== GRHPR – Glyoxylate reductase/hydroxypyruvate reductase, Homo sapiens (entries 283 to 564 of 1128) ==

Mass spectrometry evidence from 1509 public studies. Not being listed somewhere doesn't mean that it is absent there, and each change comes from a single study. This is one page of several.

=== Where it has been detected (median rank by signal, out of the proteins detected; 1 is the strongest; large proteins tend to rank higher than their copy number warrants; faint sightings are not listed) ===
- JeKo-1 cells  #880 of 5500 (1 study)
- KG-1 cells  #920 of 6000 (1 study)
- bladder cancer cell lines  #830 of 4900 (1 study)
- aortic endothelial cells  #930 of 6100 (2 studies, 810 to 1100)
- iPSC-derived myoblasts  #900 of 5700 (1 study)
- hippocampal graft (Homo sapiens with Mus musculus)  #1000 of 7600 (1 study)
- H1792 cells  #650 of 2900 (1 study)
- SNU-C5 cells  #1100 of 8000 (1 study)
- KGN cells  #770 of 4100 (3 studies, 580 to 1000)
- olfactory neuroepithelial cells  #660 of 2900 (1 study)
- acute myeloid leukemia cells  #790 of 4300 (1 study)
- transplanted colon organoids  #830 of 4700 (1 study)
- cholangiocytes  #1100 of 7500 (1 study)
- CD3+ T cells  #680 of 3100 (1 study)
- upper respiratory tract swabs (Homo sapiens with Severe acute respiratory syndrome coronavirus 2)  #420 of 1200 (1 study)
- H460 cells  #840 of 4800 (2 studies, 500 to 1200)
- MOLM-13 cells  #930 of 5800 (3 studies, 900 to 1400)
- ovarian clear cell carcinoma cells  #960 of 6100 (1 study)
- mitral valve  #670 of 3000 (1 study)
- Mono-Mac-6 cells  #950 of 6000 (1 study)
- ML-2 cells  #930 of 5800 (1 study)
- temporal artery  #790 of 4200 (1 study)
- K562 cells  #940 of 5900 (24 studies, middle half 820 to 1300)
- colon submucosa/wall  #670 of 3000 (1 study)
- skeletal muscle myotubes  #720 of 3400 (2 studies, 680 to 760)
- MIA PaCa-2 cells  #880 of 5100 (13 studies, middle half 780 to 1000)
- reticulocytes  #420 of 1200 (1 study)
- lung adenocarcinoma cells  #1000 of 7100 (2 studies, 950 to 1100)
- myoblasts  #640 of 2700 (2 studies, 600 to 690)
- coronary artery smooth muscle cells  #750 of 3600 (2 studies, 680 to 810)
- bone marrow leukemic blasts  #580 of 2200 (1 study)
- neuroepithelial stem cells  #710 of 3200 (1 study)
- HepG2 cells  #950 of 5800 (21 studies, middle half 760 to 1400)
- Huh7 cells (Homo sapiens with MERS coronavirus)  #1000 of 6900 (1 study)
- LM3 cells  #910 of 5300 (1 study)
- dermal fibroblasts  #920 of 5300 (10 studies, middle half 640 to 1100)
- QBI-293 cells  #1000 of 7000 (1 study)
- intervertebral disc (Homo sapiens with Mycobacterium tuberculosis)  #470 of 1400 (1 study)
- monocyte-derived mature dendritic cells (Homo sapiens with Human alphaherpesvirus 2)  #780 of 3900 (1 study)
- SK-N-BE(2)-C cells  #860 of 4700 (1 study)
- BT-20 cells  #980 of 6000 (2 studies, 440 to 1500)
- NCI-H1975 cells  #930 of 5500 (2 studies)
- KG-1a cells  #970 of 6000 (1 study)
- lymphoblastoid cells  #760 of 3600 (2 studies, 530 to 980)
- iPSC-derived cardiac cells  #1000 of 6800 (1 study)
- rectal cancer  #800 of 4000 (1 study)
- LS1034 cells  #1100 of 7900 (1 study)
- HEK293T cells  #920 of 5200 (47 studies, middle half 650 to 1400)
- THP-1 cells (Homo sapiens with Semliki Forest virus)  #890 of 4900 (1 study)
- cancer cell lines  #1100 of 6900 (2 studies, 840 to 1300)
- stem cell-derived cerebral organoids  #950 of 5600 (1 study)
- amnion  #580 of 2100 (1 study)
- MM6 cells  #980 of 5900 (1 study)
- platelets  #710 of 3100 (7 studies, 550 to 1200)
- A1847 cells  #850 of 4400 (1 study)
- A549 cells (Homo sapiens with Human adenovirus C serotype 5)  #960 of 5600 (1 study)
- intestinal epithelial cell monolayers  #950 of 5500 (1 study)
- vestibular schwannoma  #300 of 530 (1 study)
- thyroid  #580 of 2000 (2 studies, 520 to 640)
- kidney tubular epithelial cells  #1200 of 9200 (1 study)
- LS174T cells  #890 of 4700 (2 studies, 820 to 950)
- SW480 and SW620 cells  #780 of 3700 (1 study)
- sperm  #740 of 3300 (8 studies, middle half 570 to 940)
- mammary gland  #400 of 950 (1 study)
- SNU-387 cells  #1000 of 6300 (2 studies, 510 to 1500)
- MV4-11 cells  #1000 of 6300 (6 studies, 800 to 1200)
- iPSC-derived endothelial cells  #1100 of 6700 (1 study)
- CD34+ bone marrow cells  #830 of 4100 (1 study)
- ChiPS4 cells  #810 of 3900 (1 study)
- N/TERT keratinocytes  #890 of 4700 (1 study)
- NT2-D1 cells  #900 of 4800 (1 study)
- SKM-1 cells  #1000 of 6000 (1 study)
- cancer-associated fibroblasts  #1100 of 6700 (2 studies, 930 to 1200)
- menstrual blood-derived mesenchymal stem cells  #470 of 1300 (1 study)
- Hep3B2.1-7 cells  #1100 of 6600 (1 study)
- OVCAR-3 cells  #1100 of 7300 (3 studies, 520 to 1400)
- Huh7 cells (Homo sapiens with Severe acute respiratory syndrome coronavirus 2)  #1000 of 5900 (2 studies, 880 to 1100)
- endothelial colony forming cells  #1200 of 8300 (1 study)
- motor cortex  #720 of 3000 (1 study)
- Huh7 cells (Homo sapiens with SARS coronavirus)  #1100 of 6500 (1 study)
- epidermis of skin equivalent  #800 of 3700 (1 study)
- umbilical vein endothelial cells  #960 of 5400 (5 studies, 800 to 1900)
- MDA-MB-468 cells  #990 of 5600 (5 studies, 590 to 2100)
- adipose tissue mast cells  #720 of 3000 (1 study)
- OECM-1 cells  #1100 of 6700 (1 study)
- epithelial cells  #710 of 2900 (1 study)
- bone marrow reticulocytes  #550 of 1700 (1 study)
- LOUCY cells  #800 of 3600 (1 study)
- lung tumor  #910 of 4700 (5 studies, 560 to 1300)
- OV231 cells  #1100 of 7200 (1 study)
- BT-474 cells  #1000 of 5800 (4 studies, 690 to 1300)
- mature monocyte-derived dendritic cells  #820 of 3800 (1 study)
- conventional CD4+ T cells  #730 of 3000 (1 study)
- cytotrophoblast progenitor cells  #720 of 2900 (1 study)
- iPSC-derived midbrain progenitor cells  #1100 of 6700 (1 study)
- sensorimotor cortex  #760 of 3200 (1 study)
- dental pulp  #400 of 870 (1 study)
- visceral adipose tissue  #640 of 2300 (3 studies, 330 to 740)
- bone marrow mesenchymal stromal cells  #930 of 4800 (2 studies, 690 to 1200)
- pancreatic duct-like organoids  #960 of 5200 (2 studies, 800 to 1100)
- HFF-1 cells (Homo sapiens with Monkeypox virus)  #740 of 3000 (1 study)
- liver microtissues  #490 of 1300 (1 study)
- coronary artery endothelial cells  #850 of 3900 (4 studies, 380 to 900)
- colon mucosa  #830 of 3700 (4 studies, 670 to 1200)
- BEAS-2B cells  #680 of 2500 (3 studies, 560 to 700)
- SD-1 cells  #1000 of 5700 (1 study)
- ARPE-19 cells  #1100 of 6600 (2 studies, 760 to 1500)
- lymph node  #620 of 2000 (1 study)
- glomeruli  #550 of 1600 (3 studies, 490 to 620)
- RPTEC/TERT1 cells  #790 of 3300 (2 studies, 790 to 800)
- dermis  #660 of 2300 (3 studies, 500 to 720)
- Huh7 cells (Homo sapiens with Dengue virus)  #590 of 1800 (1 study)
- differentiated neural progenitor cells  #1100 of 5900 (1 study)
- OE19 cells  #790 of 3200 (1 study)
- aortic valve  #860 of 3800 (1 study)
- foreskin fibroblasts  #760 of 3000 (3 studies, 650 to 3000)
- semen  #490 of 1300 (2 studies, 440 to 540)
- dermal lymphatic endothelial cells  #950 of 4600 (1 study)
- intestinal organoid monolayers (Homo sapiens with microbial community)  #1100 of 6300 (1 study)
- Ishikawa cells  #1000 of 5400 (2 studies, 780 to 1300)
- HCT116 cells  #1000 of 5300 (33 studies, middle half 820 to 1400)
- glioblastoma  #820 of 3400 (8 studies, middle half 650 to 1000)
- skin fibroblasts  #890 of 4100 (9 studies, middle half 560 to 1000)
- HCA2 fibroblasts  #620 of 2000 (1 study)
- colorectal tumor  #890 of 4000 (5 studies, 740 to 3700)
- midbrain organoids  #930 of 4400 (2 studies, 630 to 1200)
- peripheral blood mononuclear cells  #1100 of 5900 (5 studies, 290 to 1900)
- Ewing sarcoma cells  #1200 of 7300 (1 study)
- T24 cells  #930 of 4400 (4 studies, 670 to 1100)
- bronchial epithelial cells (Homo sapiens with Severe acute respiratory syndrome coronavirus 2)  #1000 of 5400 (1 study)
- lens  #440 of 980 (1 study)
- red blood cells  #390 of 760 (5 studies, 190 to 420)
- induced pluripotent stem cells  #1200 of 7000 (20 studies, middle half 1100 to 1500)
- A431 cells  #1100 of 6200 (4 studies, 590 to 2000)
- Huh1 cells  #1100 of 5900 (2 studies, 780 to 1400)
- pancreatic islets  #970 of 4700 (3 studies, 720 to 1100)
- bone marrow mesenchymal progenitor cells  #830 of 3500 (1 study)
- HFF-1 cells (Homo sapiens with Human betaherpesvirus 5)  #1000 of 5100 (1 study)
- iPSC-derived macrophages  #950 of 4500 (4 studies, 670 to 1100)
- MFM223 and MDA-MB-231 cells  #1200 of 6900 (1 study)
- Jurkat cells  #1100 of 5900 (18 studies, middle half 840 to 1300)
- SU-DIPGXIII cells  #730 of 2600 (1 study)
- proximal tubular epithelial cells  #1100 of 6400 (1 study)
- iPSC-derived podocytes  #830 of 3400 (1 study)
- cardiac fibroblasts  #800 of 3200 (2 studies, 640 to 970)
- NCI-H292 cells  #640 of 2000 (1 study)
- fibroblasts  #1100 of 5700 (6 studies, 890 to 2800)
- lung  #810 of 3200 (10 studies, middle half 690 to 960)
- low-grade serous ovarian carcinoma cell lines  #1100 of 5500 (1 study)
- skin  #840 of 3400 (11 studies, middle half 640 to 970)
- colon cancer cells  #1100 of 6100 (1 study)
- cultured cancer cells  #1300 of 8300 (1 study)
- dermal microvascular endothelial cells  #1200 of 6700 (2 studies, 650 to 1700)
- NCI-H660 cells  #1400 of 9500 (1 study)
- JHOC-5 cells  #1200 of 6900 (2 studies)
- H1944 cells  #750 of 2700 (1 study)
- K029A cells  #1200 of 6600 (1 study)
- SNU-423 cells  #1200 of 6600 (1 study)
- HBEC3-KT cells  #990 of 4600 (1 study)
- hepatic stellate cells  #1200 of 6400 (1 study)
- EBC-1 cells  #1000 of 5000 (2 studies, 720 to 1300)
- 293T cells  #1100 of 5400 (2 studies, 780 to 1400)
- OVSAHO cells  #1000 of 5000 (1 study)
- monocyte-derived mature dendritic cells  #910 of 3900 (1 study)
- urothelial tumoroids  #900 of 3800 (1 study)
- SK-HEP-1 cells  #880 of 3600 (1 study)
- trophoblast stem cells  #1100 of 5200 (2 studies, 830 to 1300)
- EOL-1 cells  #1100 of 5900 (1 study)
- enteroids  #1200 of 6300 (1 study)
- brain microvascular endothelial cells  #1000 of 4900 (5 studies, 900 to 1200)
- subcutaneous adipose tissue  #820 of 3100 (4 studies, 300 to 1700)
- induced regulatory T cells  #870 of 3500 (1 study)
- AGS cells  #1100 of 5300 (3 studies, 1100 to 1600)
- testis  #910 of 3900 (2 studies, 470 to 1400)
- keratinocytes  #940 of 4100 (6 studies, 470 to 2100)
- DKFZ-BT40 cells  #1100 of 5600 (1 study)
- CHME3 cells  #910 of 3800 (1 study)
- SIG-M5 cells  #1100 of 5800 (1 study)
- regulatory T cells  #820 of 3100 (1 study)
- SGBS preadipocytes  #760 of 2600 (1 study)
- small intestine epithelium  #440 of 890 (1 study)
- trigeminal ganglion  #710 of 2300 (1 study)
- MM.1S cells  #1100 of 5600 (8 studies, middle half 1000 to 1300)
- mesenchymal stem cells  #1000 of 4800 (4 studies, 700 to 1900)
- PLB-985 cells  #1100 of 5900 (1 study)
- gastric cancer cell lines  #1300 of 7500 (1 study)
- monocyte-derived macrophages  #980 of 4300 (9 studies, middle half 950 to 1200)
- bronchial epithelial cells (Homo sapiens with Severe acute respiratory syndrome-related coronavirus)  #1100 of 5400 (1 study)
- OCI-AML2 cells  #1100 of 5200 (2 studies, 1000 to 1100)
- NCI-H2030 cells  #1100 of 5600 (2 studies)
- MEL202 R625G-DEG cells  #1300 of 7900 (1 study)
- iPSC-derived midbrain dopaminergic neurons  #1200 of 6800 (2 studies, 770 to 1700)
- SCaBER cells  #1100 of 5400 (1 study)
- Caco-2 cells (Homo sapiens with Severe acute respiratory syndrome coronavirus 2)  #1100 of 5100 (4 studies, 950 to 1600)
- HD-MB03 cells  #990 of 4300 (2 studies, 730 to 1200)
- BeWo b30 cells  #960 of 4000 (1 study)
- DKFZ-BT66 cells  #1100 of 5700 (1 study)
- iPSC-derived microglia  #1000 of 4800 (4 studies, 440 to 3200)
- SU.86.86 cells  #1300 of 7900 (1 study)
- SK-MEL-2 cells  #1200 of 6600 (1 study)
- middle temporal gyrus  #860 of 3200 (1 study)
- Hs68 cells  #510 of 1200 (1 study)
- ovary  #910 of 3600 (2 studies, 460 to 1400)
- HT-1080 cells  #1100 of 5000 (5 studies, 680 to 1900)
- sweat  #460 of 920 (2 studies)
- GP2d cells  #1200 of 6200 (1 study)
- QH cells  #910 of 3500 (1 study)
- NCI-H1568 cells  #1300 of 7200 (1 study)
- colon organoids  #890 of 3300 (3 studies, 790 to 1000)
- prostate tumor xenograft  #590 of 1500 (1 study)
- appendix  #690 of 2000 (1 study)
- OPM-2 cells  #1400 of 8100 (1 study)
- 143B cells  #1000 of 4500 (1 study)
- CD4+ CAR-T cells  #1100 of 5100 (1 study)
- limbal epithelial stem cells  #980 of 4100 (1 study)
- T47D cells  #1000 of 4300 (8 studies, middle half 810 to 1700)
- 22Rv1 cells  #1100 of 5100 (9 studies, middle half 680 to 1500)
- monocytes  #830 of 2900 (4 studies, 500 to 1300)
- RPE1 cells  #950 of 3800 (4 studies, 570 to 1500)
- Caco-2 cells  #1100 of 4900 (6 studies, 500 to 1500)
- BxPC-3 cells  #890 of 3300 (3 studies, 890 to 980)
- THP-1 cells (Homo sapiens with Mycobacterium marinum)  #860 of 3100 (1 study)
- carotid atherosclerotic plaque  #850 of 3000 (2 studies, 640 to 1100)
- KM12L4a cells  #1200 of 5600 (1 study)
- SW620 cells  #1100 of 5000 (6 studies, 720 to 2300)
- HCT-15 cells  #1200 of 5900 (2 studies, 880 to 1500)
- double-positive cells  #1200 of 5800 (1 study)
- hESC-derived organoids  #1300 of 7200 (1 study)
- RS4;11 cells  #1200 of 5800 (1 study)
- MD55A3 cells  #1400 of 7700 (1 study)
- WPMY-1 cells  #870 of 3100 (1 study)
- Patu-T cells  #830 of 2800 (1 study)
- myotubes  #790 of 2500 (3 studies, 650 to 970)
- OVCAR-8 cells  #1200 of 6000 (3 studies, 580 to 2900)
- esophageal epithelium  #790 of 2500 (1 study)
- iPSC-derived neuronal cells  #1400 of 7600 (1 study)
- H9 embryonic stem cells  #1100 of 4600 (1 study)
- NUGC-4 cells  #760 of 2300 (1 study)
- PeTa cells  #960 of 3700 (1 study)
- ventricular zone  #810 of 2600 (1 study)
- ERα-CALUX cells  #1100 of 4700 (1 study)
- 293T cells (Homo sapiens with Severe acute respiratory syndrome coronavirus 2)  #1400 of 7600 (1 study)
- colorectal adenoma  #1200 of 5200 (2 studies, 1100 to 1200)
- H441 cells  #1400 of 7600 (3 studies, 1000 to 1500)
- MCF7 and T47D cells  #1400 of 7400 (1 study)
- embryonic stem cells  #1400 of 7100 (6 studies, 910 to 2700)
- circulating osteoprogenitor cells  #860 of 2900 (1 study)
- pancreatic ductal adenocarcinoma xenograft (Homo sapiens with Mus musculus)  #850 of 2800 (1 study)
- iPSC-derived neural cells  #1500 of 8300 (1 study)
- MelJuSo cells  #1100 of 5000 (2 studies, 970 to 1300)
- HEL92.1.7 cells  #1200 of 5800 (1 study)
- Tig120 fibroblasts  #950 of 3500 (1 study)
- thrombus  #680 of 1800 (2 studies, 540 to 820)
- SUM159PT cells  #1200 of 5600 (5 studies, 710 to 1400)
- placental villi  #920 of 3200 (1 study)
- MDA-MB-436 cells  #660 of 1600 (1 study)
- bone marrow stromal cells  #870 of 2800 (2 studies, 520 to 1200)
- U-87 MG cells  #1200 of 5200 (4 studies, 440 to 2400)
- pancreatic neuroendocrine neoplasm  #1400 of 7000 (1 study)
- alveolar type 2 epithelial cells  #830 of 2600 (1 study)
- HK-2 cells (Homo sapiens with Severe acute respiratory syndrome coronavirus 2)  #1100 of 4300 (1 study)
- A375 cells  #1200 of 5800 (15 studies, middle half 1000 to 1500)
- placenta  #660 of 1600 (3 studies, 640 to 860)
- THP-1 macrophages  #1000 of 4000 (10 studies, middle half 850 to 1200)
- SK-MEL-147 cells  #1500 of 8000 (1 study)
- amniotic fluid cells  #860 of 2700 (1 study)
- ALL-SIL cells  #950 of 3300 (1 study)
- WI-38 cells  #830 of 2500 (1 study)
- Caki-1 cells  #780 of 2200 (3 studies, 770 to 1600)
- head and neck squamous cell carcinoma tumor  #1600 of 9200 (1 study)
- OCI-AML5 cells  #1300 of 5900 (1 study)
- H1975 cells  #920 of 3000 (1 study)
- bronchial epithelial cells  #1100 of 4600 (2 studies, 1000 to 1300)
- NCI-H838 cells  #940 of 3100 (1 study)
- SK-N-SH cells (Homo sapiens with Severe acute respiratory syndrome coronavirus 2)  #1100 of 4600 (1 study)
- mural thrombus  #700 of 1700 (1 study)
- PL45 cells  #840 of 2500 (1 study)
- SH-SY5Y cells  #1400 of 7300 (14 studies, middle half 1300 to 2000)
- H1688 cells  #780 of 2200 (1 study)
- iPSC-derived astrocytes (Homo sapiens with JC polyomavirus)  #1500 of 7600 (1 study)
- Ewing sarcoma xenograft tumors (Homo sapiens with Mus musculus)  #1300 of 5600 (1 study)
- SK-N-BE(2) cells  #1400 of 6600 (2 studies, 1100 to 1600)